# Peptidyl-prolyl cis-trans isomerase (VIT_14s0081g00700) in Vitis vinifera

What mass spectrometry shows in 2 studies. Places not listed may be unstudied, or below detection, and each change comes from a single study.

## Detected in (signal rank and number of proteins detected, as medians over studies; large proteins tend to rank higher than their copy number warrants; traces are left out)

leaf petiole (Vitis vinifera with Grapevine red blotch virus) | rank 820 of 4000 (1 study)
berry skin | rank 510 of 1000 (1 study)
leaf petiole | rank 1000 of 3900 (1 study)
leaf | rank 1200 of 2900 (1 study)
leaf (Vitis vinifera with Grapevine red blotch virus) | rank 1500 of 3000 (1 study)